ABC-type transport system, extracellular solute-binding protein (CD630_19790) in Clostridioides difficile [Q187U0]

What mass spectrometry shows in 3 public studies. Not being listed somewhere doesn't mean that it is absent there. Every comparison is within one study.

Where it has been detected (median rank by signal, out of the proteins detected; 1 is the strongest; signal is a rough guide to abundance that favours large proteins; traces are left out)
cultured cells — #800 of 1600 (3 studies, 460 to 1100)
cultured cells (Clostridioides difficile with Agathobacter rectalis) — #1100 of 1700 (1 study)

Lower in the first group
co-culture with Agathobacter rectalis vs mono-culture, in Clostridioides difficile 630 grown anaerobically in mGAM medium: 1.7x (n=4)